## cheR – Chemotaxis protein methyltransferase in Escherichia coli

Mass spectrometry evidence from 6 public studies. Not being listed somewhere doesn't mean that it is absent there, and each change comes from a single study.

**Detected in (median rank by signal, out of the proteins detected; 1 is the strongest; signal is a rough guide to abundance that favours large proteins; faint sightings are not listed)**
cultured cells [#1600 of 2400 (3 studies, 1300 to 1700)]

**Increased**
Escherichia coli W3110 Δrha cells carrying a rhamnose-inducible expression vector, grown in LB; periplasmic hGH production (DsbA signal peptide) vs empty vector: 1.8× (n=3)
Escherichia coli W3110 Δrha cells carrying a rhamnose-inducible expression vector, grown in LB; periplasmic hGH production (Hbp signal peptide) vs empty vector: 2.6× (n=3)
Escherichia coli W3110 Δrha cells carrying a rhamnose-inducible expression vector, grown in LB; periplasmic hGH production (OmpA signal peptide) vs empty vector: 2.2× (n=3)
Escherichia coli ATCC 25922 grown to early stationary phase in Mueller-Hinton broth; nitroxoline-resistant mutant M1 vs wild type: 1.7× (n=4)
Escherichia coli ATCC 25922 grown to early stationary phase in Mueller-Hinton broth; nitroxoline-resistant mutant M7 vs wild type: 3.3× (n=4)

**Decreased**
Escherichia coli BW25113 cells grown in Mueller Hinton broth, exponential phase; tolC ybjP double deletion vs wild type, exponential phase: quantified only in WT exponential (n=3)
Escherichia coli BW25113 cells grown in Mueller Hinton broth, stationary phase; tolC ybjP double deletion vs wild type, stationary phase: quantified only in WT stationary (n=3)
Escherichia coli K-12 MG1655 cells in late stationary phase LB culture; tsp deletion vs wild type: 3.1× (n=3)